## Macaca fascicularis EGM_15564 (Annexin)

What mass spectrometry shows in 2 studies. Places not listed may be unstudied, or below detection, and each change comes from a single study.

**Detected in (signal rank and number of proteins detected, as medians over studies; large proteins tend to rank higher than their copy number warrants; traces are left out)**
• spinal cord  rank 38 of 5200 (1 study)
• cerebral cortex  rank 73 of 5300 (1 study)
• liver  rank 170 of 4300 (1 study)